tRNA-dihydrouridine(47) synthase [NAD(P)(+)]-like (DUS3L), Homo sapiens [Q96G46] (entries 1 to 238 of 476)

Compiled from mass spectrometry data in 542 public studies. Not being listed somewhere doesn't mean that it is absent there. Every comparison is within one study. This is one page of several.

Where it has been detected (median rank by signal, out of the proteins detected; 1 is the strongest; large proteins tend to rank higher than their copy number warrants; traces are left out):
* Flp-In 293 cells	#740 of 7700 (1 study)
* RC-K8 cells	#930 of 7800 (1 study)
* cultured breast cell line	#920 of 6900 (1 study)
* GSC456 glioblastoma stem cells	#940 of 7000 (1 study)
* HL-60 cells	#1100 of 5700 (3 studies, 1100 to 1700)
* TEX cells	#1200 of 6800 (1 study)
* H460 cells	#1300 of 6500 (1 study)
* NCI-H929 cells	#1600 of 8500 (1 study)
* HEK293 Flp-In cells	#1600 of 8400 (1 study)
* 1321N1 cells	#1800 of 11000 (1 study)
* Kasumi-1 cells	#1300 of 4500 (3 studies, 1300 to 2000)
* MD55A3 cells	#1700 of 7700 (1 study)
* MEL202 R625G-DEG cells	#1700 of 7900 (1 study)
* naive pluripotent stem cells	#1300 of 4300 (1 study)
* LM2 cells	#1700 of 7400 (1 study)
* Merkel cell carcinoma xenograft tumor (Homo sapiens with Mus musculus)	#2100 of 11000 (1 study)
* OCI-AML5 cells	#1600 of 5900 (1 study)
* melanoma cells	#1800 of 7400 (1 study)
* OCI-Ly1 cells	#1900 of 7900 (1 study)
* OVCAR-8 cells	#1700 of 6300 (2 studies, 1300 to 2100)
* UT-7 cells	#1700 of 5900 (1 study)
* D283 Med cells	#2100 of 9600 (1 study)
* OPM-2 cells	#2000 of 8100 (1 study)
* cancer cell lines	#1900 of 6900 (2 studies, 1700 to 2000)
* HPB-ALL cells	#1300 of 3200 (1 study)
* SNU-C5 cells (Homo sapiens with Escherichia coli)	#2200 of 9100 (1 study)
* A1847 cells	#1500 of 4400 (1 study)
* SK-MEL-28 cells	#2400 of 11000 (1 study)
* U1 cells (Homo sapiens with Human immunodeficiency virus 1)	#1900 of 6400 (1 study)
* SW480 and SW620 cells	#1400 of 3700 (1 study)
* lymphoma cell lines	#2300 of 9100 (1 study)
* ovarian clear cell carcinoma cells	#1900 of 6100 (1 study)
* DU145 cells	#1900 of 6200 (2 studies)
* EA.hy926 cells	#2100 of 7900 (2 studies, 1800 to 2400)
* A549 cells (Homo sapiens with Simian adenovirus Y25 with Severe acute respiratory syndrome coronavirus 2)	#1900 of 6400 (1 study)
* prostate tumor orthograft (Homo sapiens with Mus musculus)	#1300 of 3000 (1 study)
* PL-21 cells	#1800 of 5700 (1 study)
* Flp-In T-REx 293 cells	#2200 of 8300 (1 study)
* low-grade serous ovarian cancer cells	#1400 of 3400 (1 study)
* CD34+ hematopoietic stem/progenitor cells	#2000 of 7000 (1 study)
* KG-1 cells	#1900 of 6000 (1 study)
* SNU-C5 cells	#2200 of 8000 (1 study)
* MV4-11 cells	#1900 of 6300 (6 studies, 1800 to 3800)
* EOL-1 cells	#1900 of 5900 (1 study)
* osteosarcoma cells	#2100 of 7100 (1 study)
* imBMEP-A cells	#1500 of 3500 (1 study)
* Jurkat cells	#2000 of 6500 (14 studies, middle half 1800 to 3000)
* HEL cells	#1800 of 5500 (1 study)
* U937 cells	#1800 of 5400 (6 studies, 1300 to 2800)
* PLB-985 cells	#2000 of 5900 (1 study)
* MM6 cells	#2000 of 5900 (1 study)
* DAOY cells	#2000 of 5900 (2 studies, 1500 to 2400)
* KG-1a cells	#2000 of 6000 (1 study)
* SW620 cells	#2100 of 6800 (3 studies, 1800 to 2500)
* HCCLM3 cells	#2000 of 5800 (1 study)
* JJN-3 cells	#2400 of 8400 (1 study)
* Huh1 cells	#2000 of 5900 (2 studies, 1800 to 2200)
* Mono-Mac-6 cells	#2000 of 6000 (1 study)
* NCH82 cells	#1300 of 2600 (1 study)
* NCI-H1975 cells	#2300 of 7900 (1 study)
* ALL-SIL cells	#1500 of 3300 (1 study)
* MOLT-4 cells	#2000 of 5600 (2 studies, 1800 to 2200)
* NB4 cells	#2100 of 6000 (1 study)
* giant cell tumor of bone cells	#2200 of 7000 (1 study)
* SK-OV-3 cells	#1700 of 3900 (1 study)
* LS180 cells	#2800 of 11000 (1 study)
* ME-1 cells	#2000 of 5800 (1 study)
* NALM-6 cells	#2400 of 8100 (1 study)
* PEER cells	#1600 of 3400 (1 study)
* pancreatic cancer cells	#2300 of 7000 (2 studies, 2000 to 2600)
* BE(2)-C cells	#2300 of 7400 (1 study)
* THP-1 macrophages (Homo sapiens with Vaccinia virus)	#2300 of 7200 (1 study)
* CCRF-CEM cells	#1700 of 3600 (1 study)
* NCI-H660 cells	#2700 of 9500 (1 study)
* T-ALL cells	#2400 of 7500 (1 study)
* AML cells	#2200 of 6000 (3 studies, 1400 to 4200)
* MEG-01 cells	#2400 of 7400 (1 study)
* SiHa cells (Homo sapiens with Human papillomavirus type 16)	#1800 of 3900 (1 study)
* RS4;11 cells	#2100 of 5800 (1 study)
* MOLM-13 cells	#2000 of 4800 (4 studies, 1600 to 3000)
* HEK293 cells	#2400 of 7100 (32 studies, middle half 2200 to 3000)
* SUP-T1 cells	#1500 of 2700 (2 studies, 1400 to 1600)
* K562 cells	#2200 of 6200 (20 studies, middle half 1800 to 2800)
* OCI-AML2 cells	#2100 of 5200 (2 studies)
* LP-1 cells	#2600 of 8100 (1 study)
* LOUCY cells	#1700 of 3600 (1 study)
* Hs 578T cells	#2100 of 5500 (1 study)
* SW1463 cells	#2700 of 8600 (1 study)
* P12-ICHIKAWA cells	#1700 of 3300 (1 study)
* MNT-1 cells	#2300 of 5800 (2 studies, 2000 to 2600)
* trophectoderm-like cells	#2800 of 8600 (1 study)
* mobilized peripheral blood CD34+ cells	#2700 of 8300 (1 study)
* KARPAS-45 cells	#1700 of 3400 (1 study)
* MM.1S cells	#2300 of 5900 (7 studies, 320 to 2700)
* SCC13 cells	#2000 of 4400 (1 study)
* Hep3B2.1-7 cells	#2400 of 6600 (1 study)
* SIG-M5 cells	#2300 of 5800 (1 study)
* tumor pericytes	#2300 of 5600 (1 study)
* ML-2 cells	#2300 of 5800 (1 study)
* OECM-1 cells	#2500 of 6700 (1 study)
* SEM cells	#2800 of 8100 (1 study)
* Panc 10.05 cells	#2300 of 5500 (1 study)
* OCI-AML3 cells	#2200 of 5200 (2 studies, 2000 to 2500)
* Caco-2 cells	#2600 of 6800 (3 studies, 1900 to 4700)
* THP-1 cells	#2300 of 5500 (14 studies, middle half 1700 to 2400)
* HD-MB03 cells	#2100 of 4300 (2 studies, 1500 to 2600)
* prostate cancer cells	#2400 of 5800 (2 studies, 1100 to 3700)
* H1299 cells	#2700 of 7300 (3 studies, 2100 to 3600)
* RPMI-8226 cells	#2500 of 6200 (2 studies, 2200 to 2900)
* UM-UC-3 cells	#2100 of 4100 (2 studies, 1500 to 2700)
* MOLT-16 cells	#1900 of 3400 (1 study)
* vertebra bone marrow	#2400 of 5400 (1 study)
* QBI-293 cells	#2700 of 7000 (1 study)
* KBM-7 cells	#2800 of 7500 (1 study)
* skin tumor	#2600 of 6500 (1 study)
* NLF cells	#1900 of 3600 (1 study)
* endothelial colony forming cells	#3000 of 8300 (1 study)
* pheochromocytoma cells	#2000 of 3600 (1 study)
* Ramos cells	#2400 of 5500 (4 studies, 1900 to 2700)
* Burkitt lymphoma tumor	#2300 of 4900 (1 study)
* THP-1 cells (Homo sapiens with Semliki Forest virus)	#2300 of 4900 (1 study)
* HEK293T cells	#2500 of 5800 (34 studies, middle half 2200 to 2700)
* KM12L4a cells	#2500 of 5600 (1 study)
* embryoid bodies	#3300 of 9500 (1 study)
* cancer-associated fibroblasts	#2700 of 6400 (1 study)
* JeKo-1 cells	#2500 of 5500 (1 study)
* A375R cells	#2500 of 5600 (1 study)
* SQ20B cells	#1900 of 3200 (1 study)
* LNCaP cells	#2700 of 6300 (5 studies, 2100 to 3400)
* SD-1 cells	#2600 of 5700 (1 study)
* RKO cells	#2700 of 5900 (7 studies, 1900 to 4300)
* SK-N-BE(2) cells (Homo sapiens with Human alphaherpesvirus 3)	#2600 of 5600 (1 study)
* PSN1 cells	#3300 of 8900 (1 study)
* BT-549 cells	#3000 of 7200 (2 studies, 2100 to 3900)
* SKM-1 cells	#2700 of 6000 (1 study)
* SW480 cells	#2900 of 6900 (7 studies, 1400 to 4000)
* A673 cells	#2700 of 5900 (2 studies, 2500 to 3000)
* A549 cells (Homo sapiens with Influenza A virus)	#3300 of 8800 (2 studies)
* iPSC-derived midbrain progenitor cells	#2900 of 6700 (1 study)
* HAP1 cells	#3000 of 7100 (9 studies, middle half 2300 to 3300)
* hematopoietic stem cells	#2100 of 3500 (1 study)
* HFFF-TERT fibroblasts (Homo sapiens with Human betaherpesvirus 5)	#3000 of 7000 (2 studies, 2900 to 3100)
* liver	#3000 of 6900 (2 studies, 2100 to 3900)
* SK-N-BE(2) cells	#2900 of 6600 (2 studies, 2600 to 3200)
* SW1990 cells	#3000 of 7000 (1 study)
* EBC-1 cells	#3000 of 7100 (1 study)
* bone marrow mesenchymal stem cells	#3000 of 7100 (1 study)
* A375 cells	#2800 of 6000 (12 studies, middle half 2500 to 2900)
* U251 cells	#2900 of 6600 (2 studies)
* MelJuSo cells	#2900 of 6700 (1 study)
* colorectal cancer organoids	#2800 of 6200 (1 study)
* leukemic stem/progenitor cells	#3200 of 7800 (1 study)
* pelvis bone marrow	#2700 of 5500 (1 study)
* Ewing sarcoma cells	#3100 of 7300 (1 study)
* NB1 cells	#3300 of 8300 (2 studies, 2000 to 4600)
* LS1034 cells	#3200 of 7900 (1 study)
* HEK293T cells (Homo sapiens with Severe acute respiratory syndrome coronavirus 2)	#2600 of 5200 (1 study)
* THP-1 macrophages	#2700 of 5500 (4 studies, 2200 to 3500)
* HEK293A cells	#2400 of 4400 (1 study)
* PC-3 cells	#3000 of 6900 (7 studies, 2500 to 4100)
* H1792 cells	#2000 of 2900 (1 study)
* skull bone marrow	#2400 of 4300 (1 study)
* Ewing sarcoma xenograft tumors (Homo sapiens with Mus musculus)	#2800 of 5600 (1 study)
* CD4+ T cells	#3200 of 7700 (2 studies, 3200 to 3300)
* neural progenitor cells	#3200 of 7300 (3 studies, 3000 to 3500)
* U-87 MG cells	#3300 of 7900 (2 studies, 2900 to 3700)
* SK-MEL-2 cells	#3000 of 6600 (1 study)
* HaCaT cells	#3400 of 8400 (3 studies, 3100 to 4500)
* HFFF2 cells (Homo sapiens with Human betaherpesvirus 5)	#3100 of 6800 (1 study)
* GAMG cells	#3200 of 7400 (1 study)
* HSB-2 cells	#2200 of 3300 (1 study)
* A549 cells (Homo sapiens with Severe acute respiratory syndrome coronavirus 2)	#2600 of 4500 (1 study)
* MKL-1 cells (Homo sapiens with Merkel cell polyomavirus)	#2400 of 3900 (1 study)
* medulloblastoma	#3400 of 7700 (2 studies, 3300 to 3400)
* DLD-1 cells	#3400 of 7800 (4 studies, 2400 to 4300)
* telencephalic organoids	#3000 of 5900 (1 study)
* medulloblastoma tumor	#3500 of 8300 (1 study)
* HT-1080 cells	#3500 of 8200 (3 studies, 3000 to 4000)
* head and neck squamous cell carcinoma tumor	#3700 of 9200 (1 study)
* T-REx-293 cells	#3200 of 7100 (2 studies, 2500 to 4000)
* SNU-423 cells	#3100 of 6600 (1 study)
* HaCaT cells (Homo sapiens with Human alphaherpesvirus 1)	#2900 of 5800 (1 study)
* 1BR3-hTERT cells	#3300 of 7400 (1 study)
* KM12C cells	#3200 of 6800 (1 study)
* 143B cells	#2600 of 4500 (1 study)
* MIA PaCa-2 cells	#3000 of 6100 (7 studies, 2000 to 3500)
* Ishikawa cells	#3200 of 6800 (1 study)
* SK-MEL-147 cells	#3500 of 8000 (1 study)
* HepG2 cells	#3300 of 7200 (15 studies, middle half 3000 to 3800)
* MDA-MB-231-LM2 cells	#2900 of 5600 (1 study)
* bladder cancer cell lines	#2700 of 4900 (1 study)
* H4 cells	#2800 of 5100 (1 study)
* NCI-H1568 cells	#3300 of 7200 (1 study)
* fibroblasts (Homo sapiens with Human betaherpesvirus 5)	#3300 of 6900 (1 study)
* HCT116 cells	#3200 of 6700 (17 studies, middle half 2700 to 3400)
* GP2d cells	#3100 of 6200 (1 study)
* SCaBER cells	#2900 of 5400 (1 study)
* SKOV3-IP1 cells	#3100 of 6300 (1 study)
* VL-17A cells	#3100 of 6100 (1 study)
* peripheral blood leukemia cells	#3000 of 5600 (3 studies, 2800 to 3400)
* A549-hACE2 cells (Homo sapiens with Severe acute respiratory syndrome coronavirus 2)	#3300 of 6700 (1 study)
* SaOS-2 cells	#3400 of 7000 (1 study)
* glioma stem cells	#3700 of 8500 (2 studies, 2700 to 4700)
* NCI-H2030 cells	#3200 of 6200 (1 study)
* MCF10A cells	#3500 of 7300 (4 studies, 2500 to 4900)
* OV81.2 cells	#3500 of 7200 (1 study)
* TIG-3 cells	#3300 of 6700 (1 study)
* mammary xenograft tumor (Homo sapiens with Mus musculus)	#3700 of 8100 (1 study)
* Huh7 cells	#3600 of 7500 (8 studies, middle half 3300 to 4500)
* cervical squamous cell carcinoma cells	#3300 of 6300 (1 study)
* BLM cells	#3600 of 7700 (1 study)
* A549-ACE2 cells (Homo sapiens with Severe acute respiratory syndrome coronavirus 2)	#3000 of 5200 (1 study)
* lung endothelial cells	#3800 of 8500 (1 study)
* A549-ACE2 cells	#3000 of 5100 (1 study)
* A549-hACE2 cells	#3400 of 6700 (1 study)
* stem cell-derived cerebral organoids	#3100 of 5600 (1 study)
* MDA-MB-231 cells	#3200 of 5900 (19 studies, middle half 2700 to 3600)
* HMC3 cells	#3800 of 8200 (1 study)
* patient-derived tumoroids	#3400 of 6600 (1 study)
* SET-2 cells	#3200 of 5900 (1 study)
* gastric cancer cell lines	#3600 of 7500 (1 study)
* cultured cancer cells	#3800 of 8300 (1 study)
* T24 cells	#3700 of 7700 (2 studies, 2800 to 4600)
* KM12SM cells	#3400 of 6700 (1 study)
* osteoblasts	#3500 of 7100 (1 study)
* embryonic stem cells	#4000 of 9000 (3 studies, 3000 to 4700)
* brain endothelial cells	#3900 of 8500 (1 study)
* BT40 cells	#2900 of 4600 (1 study)
* U2OS cells	#3600 of 7400 (9 studies, middle half 3400 to 3900)
* HepAD38 cells	#2800 of 4400 (1 study)
* foreskin fibroblasts	#4000 of 9000 (1 study)
* differentiated neural progenitor cells	#3200 of 5900 (1 study)
* A2780 cells	#3700 of 7600 (2 studies, 3000 to 4400)
* iPSC-derived neuronal cells	#3700 of 7600 (1 study)
* SH-SY5Y cells	#3800 of 8000 (10 studies, middle half 2700 to 4200)
* aortic endothelial cells	#3900 of 8600 (1 study)
* kidney endothelial cells	#3900 of 8500 (1 study)
* LM3 cells	#3100 of 5300 (1 study)